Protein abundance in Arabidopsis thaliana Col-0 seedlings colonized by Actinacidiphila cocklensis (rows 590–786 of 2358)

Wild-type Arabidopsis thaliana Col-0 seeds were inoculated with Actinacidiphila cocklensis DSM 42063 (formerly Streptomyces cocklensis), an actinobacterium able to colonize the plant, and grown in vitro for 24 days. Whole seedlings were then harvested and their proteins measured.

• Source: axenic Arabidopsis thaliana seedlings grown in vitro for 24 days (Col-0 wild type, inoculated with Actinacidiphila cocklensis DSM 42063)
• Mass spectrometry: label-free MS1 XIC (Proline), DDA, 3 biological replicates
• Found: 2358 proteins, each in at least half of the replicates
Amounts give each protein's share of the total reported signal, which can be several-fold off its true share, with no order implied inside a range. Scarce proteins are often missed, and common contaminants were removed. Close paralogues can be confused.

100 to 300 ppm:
ACLB-1 (ATP-citrate synthase beta chain protein 1); ACLB-2 (ATP-citrate synthase beta chain protein 2); ACR11 (ACT domain-containing protein ACR11); AHA5 (ATPase 5, plasma membrane-type); AKR2A (Ankyrin repeat domain-containing protein 2A); AKR4C8 (Aldo-keto reductase family 4 member C8); ALATS (Alanine--tRNA ligase); AOC2 (Allene oxide cyclase 2, chloroplastic); APS2 (ATP sulfurylase 2); APS3 (ATP-sulfurylase 3, chloroplastic); ASP1 (Aspartate aminotransferase, mitochondrial); At1g06690 (Uncharacterized oxidoreductase At1g06690, chloroplastic); At1g09310 (Protein of unknown function, DUF538); At1g12230 (Aldolase superfamily protein); At1g13930 (Nodulin-related protein 2); At1g17220 (Translation initiation factor IF-2, chloroplastic); At1g32220 (Uncharacterized protein At1g32220, chloroplastic); At1g41830 (SKU5-similar 6); At1g75040 (Pathogenesis-related protein 5); At2g18110 (Elongation factor 1-delta 2); At2g19940 (Probable N-acetyl-gamma-glutamyl-phosphate reductase, chloroplastic); At2g27680 (NAD(P)-linked oxidoreductase superfamily protein); At2g31390 (Probable fructokinase-1); At2g36580 (Pyruvate kinase family protein); At2g45180 (Bifunctional inhibitor/lipid-transfer protein/seed storage 2S albumin superfamily protein); At3g13930 (Dihydrolipoyllysine-residue acetyltransferase component 2 of pyruvate dehydrogenase complex, mitochondrial); At3g16530 (Lectin-like protein At3g16530); At3g20820 (Leucine-rich repeat (LRR) family protein); At3g52990 (Pyruvate kinase family protein).
At3g58140 (Phenylalanine--tRNA ligase, chloroplastic/mitochondrial); At3g62120 (Proline--tRNA ligase, cytoplasmic); At4g16260 (Probable glucan endo-1,3-beta-glucosidase At4g16260); At4g18810 (NAD(P)-binding Rossmann-fold superfamily protein); At4g19880 (Glutathione S-transferase family protein); At4g24830 (Argininosuccinate synthase, chloroplastic); At4g27270 (Probable NAD(P)H dehydrogenase (quinone) FQR1-like 1); At5g13850 (Nascent polypeptide-associated complex subunit alpha-like protein 3); At5g19440 (NAD(P)-binding Rossmann-fold superfamily protein); At5g24490 (30S ribosomal protein, putative); At5g38660 (acclimation of photosynthesis to environment); At5g39570 (Uncharacterized protein At5g39570); ATPC (ATP synthase subunit gamma, mitochondrial); AXS1 (UDP-D-apiose/UDP-D-xylose synthase 1); AXS2 (UDP-D-apiose/UDP-D-xylose synthase 2); BGAL1 (Beta-galactosidase 1); BOU (Mitochondrial carnitine/acylcarnitine carrier-like protein); CAD9 (Probable cinnamyl alcohol dehydrogenase 9); CCT1 (T-complex protein 1 subunit alpha); CCT6A (T-complex protein 1 subunit zeta 1); CCT7 (T-complex protein 1 subunit eta); CHLH (Magnesium-chelatase subunit ChlH, chloroplastic); CHLM (Magnesium protoporphyrin IX methyltransferase, chloroplastic); CLPB3 (Chaperone protein ClpB3, chloroplastic); CLPD (Chaperone protein ClpD, chloroplastic); CLPP5 (ATP-dependent Clp protease proteolytic subunit 5, chloroplastic); CLPR2 (ATP-dependent Clp protease proteolytic subunit-related protein 2, chloroplastic); CLPT1 (ATP-dependent Clp protease ATP-binding subunit CLPT1, chloroplastic); CLPT2 (ATP-dependent Clp protease ATP-binding subunit CLPT2, chloroplastic).
CNX1 (Calnexin homolog 1); CP31B (RNA-binding protein CP31B, chloroplastic); CRT2 (Calreticulin-2); CURT1B (Protein CURVATURE THYLAKOID 1B, chloroplastic); CYOP (Probable cytosolic oligopeptidase A); CYP18-3 (Peptidyl-prolyl cis-trans isomerase CYP18-3); CYP19-3 (Peptidyl-prolyl cis-trans isomerase CYP19-3); DEGP1 (Protease Do-like 1, chloroplastic); DHAR2 (Glutathione S-transferase DHAR2); DHS2 (Phospho-2-dehydro-3-deoxyheptonate aldolase 2, chloroplastic); DIM (Delta(24)-sterol reductase); DIT1 (Dicarboxylate transporter 1, chloroplastic); DIT2-1 (Dicarboxylate transporter 2.1, chloroplastic); EBP1 (ERBB-3 BINDING PROTEIN 1); EMB1467 (NADH dehydrogenase [ubiquinone] iron-sulfur protein 1, mitochondrial); EMB3003 (Dihydrolipoyllysine-residue acetyltransferase component 5 of pyruvate dehydrogenase complex, chloroplastic); EMB86 (Alanine--tRNA ligase, chloroplastic/mitochondrial); FQR1 (NAD(P)H dehydrogenase (quinone) FQR1); FSD1 (Superoxide dismutase [Fe] 1, chloroplastic); FUM1 (Fumarate hydratase 1, mitochondrial); GASA1 (Gibberellin-regulated protein 1); GLL23 (Inactive GDSL esterase/lipase-like protein 23); GLN1-1 (Glutamine synthetase cytosolic isozyme 1-1); GLT1 (Glutamate synthase 1 [NADH], chloroplastic); GLYR1 (Glyoxylate/succinic semialdehyde reductase 1); GPX2 (Probable glutathione peroxidase 2); GRF11 (14-3-3-like protein GF14 omicron); GRXC2 (Glutaredoxin-C2); GSH2 (Glutathione synthetase, chloroplastic).
GSTL2 (Glutathione S-transferase L2, chloroplastic); HIR3 (Hypersensitive-induced response protein 3); HSP70-10 (Heat shock 70 kDa protein 10, mitochondrial); HSP90-6 (Heat shock protein 90-6, mitochondrial); IDH5 (Isocitrate dehydrogenase [NAD] catalytic subunit 5, mitochondrial); IMDH1 (3-isopropylmalate dehydrogenase 1, chloroplastic); IMDH2 (3-isopropylmalate dehydrogenase 2, chloroplastic); ISPG (4-hydroxy-3-methylbut-2-en-1-yl diphosphate synthase (ferredoxin), chloroplastic); JAL35 (Jacalin-related lectin 35); KAS1 (3-oxoacyl-[acyl-carrier-protein] synthase I, chloroplastic); LEC (Lectin-like protein LEC); LHCB4.3 (Chlorophyll a-b binding protein CP29.3, chloroplastic); LTA2 (Dihydrolipoyllysine-residue acetyltransferase component 4 of pyruvate dehydrogenase complex, chloroplastic); ML3 (MD-2-related lipid-recognition protein 3); MLP328 (MLP-like protein 328); NDPK2 (Nucleoside diphosphate kinase II, chloroplastic); NIA2 (Nitrate reductase [NADH] 2); NTRC (NADPH-dependent thioredoxin reductase 3); OASC (Cysteine synthase, mitochondrial); OMT1 (Flavone 3'-O-methyltransferase 1); OVA6 (Proline--tRNA ligase, chloroplastic/mitochondrial); PAA1 (Proteasome subunit alpha type-6-A); PAA2 (Proteasome subunit alpha type-6-B); PAD2 (Proteasome subunit alpha type-7-B); PAE11 (Pectin acetylesterase 11); PAP13 (Probable plastid-lipid-associated protein 13, chloroplastic); PBA1 (Proteasome subunit beta type-6); PER45 (Peroxidase 45); PER71 (Peroxidase 71).
PEX11D (Peroxisomal membrane protein 11D); PGIC (Glucose-6-phosphate isomerase, cytosolic); PHB3 (Prohibitin-3, mitochondrial); PHS2 (Alpha-glucan phosphorylase 2, cytosolic); PIP2-2 (Aquaporin PIP2-2); PKP1 (Plastidial pyruvate kinase 1, chloroplastic); PKP3 (Plastidial pyruvate kinase 3, chloroplastic); PLAT1 (PLAT domain-containing protein 1); PLAT2 (PLAT domain-containing protein 2); PMM (Phosphomannomutase); PNP1 (Polyribonucleotide nucleotidyltransferase 1, chloroplastic); PPDK (Pyruvate, phosphate dikinase 1, chloroplastic); PRXIIB (Peroxiredoxin-2B); PRXIIF (Peroxiredoxin-2F, mitochondrial); PSAH1 (Photosystem I reaction center subunit VI-1, chloroplastic); PSAH2 (Photosystem I reaction center subunit VI-2, chloroplastic); PURA (Adenylosuccinate synthetase, chloroplastic); RABA1G (Ras-related protein RABA1g); RABE1C (Ras-related protein RABE1c); RABG3C (Ras-related protein RABG3c); RABG3E (Ras-related protein RABG3e); RABG3F (Ras-related protein RABG3f); RER4 (Protein RETICULATA-RELATED 4, chloroplastic); RGGC (RGG repeats nuclear RNA binding protein C); RPL10AA (Large ribosomal subunit protein uL1z); rpl16 (Large ribosomal subunit protein uL16c); RPL18 (Large ribosomal subunit protein uL18c); RPL19A (Large ribosomal subunit protein eL19x); RPL21 (Large ribosomal subunit protein bL21c).
rpl22 (Large ribosomal subunit protein uL22c); RPL26A (Large ribosomal subunit protein uL24z); RPL28A (Large ribosomal subunit protein eL28z); RPL28C (Large ribosomal subunit protein eL28y); RPL34C (Large ribosomal subunit protein eL34x); RPL36B (Large ribosomal subunit protein eL36y); RPL36C (Large ribosomal subunit protein eL36x); RPL9D (Large ribosomal subunit protein uL6x); RPN1A (26S proteasome non-ATPase regulatory subunit 2 homolog A); RPS10 (Small ribosomal subunit protein uS10c); RPS10A (Small ribosomal subunit protein eS10z); rps11 (Small ribosomal subunit protein uS11c); RPS11A (Small ribosomal subunit protein uS17z); RPS12A (Small ribosomal subunit protein eS12z); RPS12C (Small ribosomal subunit protein eS12y); rps15 (Small ribosomal subunit protein uS15c); rps18 (Small ribosomal subunit protein bS18c); RPS19B (Small ribosomal subunit protein eS19y); RPS19C (Small ribosomal subunit protein eS19x); RPS24A (Small ribosomal subunit protein eS24z); RPS25B (Small ribosomal subunit protein eS25y); RPS25E (Small ribosomal subunit protein eS25w); RPS27A (Small ribosomal subunit protein eS27z); RPS6 (Small ribosomal subunit protein bS6c); RPT2B (26S proteasome regulatory subunit 4 homolog B); RPT4B (26S proteasome regulatory subunit S10B homolog B); RPT5A (26S proteasome regulatory subunit 6A homolog A); RPT6A (26S proteasome regulatory subunit 8 homolog A); SAMN05216251_103160 (Histidine kinase-, DNA gyrase B-, and HSP90-like ATPase) from Actinacidiphila cocklensis.
SBP1 (Selenium-binding protein 1); SDH1-1 (Succinate dehydrogenase [ubiquinone] flavoprotein subunit 1, mitochondrial); SECA1 (Protein translocase subunit SECA1, chloroplastic); SFGH (S-formylglutathione hydrolase); SPDSYN1 (Spermidine synthase 1); SPDSYN2 (Spermidine synthase 2); SSU1 (3-isopropylmalate dehydratase small subunit 1); STIC2 (Nucleoid-associated protein At2g24020, chloroplastic); STR1 (Thiosulfate/3-mercaptopyruvate sulfurtransferase 1, mitochondrial); SVR3 (Putative elongation factor TypA-like SVR3, chloroplastic); THFS (Formate--tetrahydrofolate ligase); TIC55 (Protein TIC 55, chloroplastic); TOC75-3 (Protein TOC75-3, chloroplastic); TSN1 (Ribonuclease TUDOR 1); TSN2 (Ribonuclease TUDOR 2); TUBA1 (Tubulin alpha-1 chain); UGD3 (UDP-glucose 6-dehydrogenase 3); UGD4 (UDP-glucose 6-dehydrogenase 4); UGT75B1 (UDP-glycosyltransferase 75B1); VAMP721 (Vesicle-associated membrane protein 721); VIPP1 (Membrane-associated protein VIPP1, chloroplastic); VTE3 (2-methyl-6-phytyl-1,4-hydroquinone methyltransferase, chloroplastic); XTH24 (Xyloglucan endotransglucosylase/hydrolase protein 24).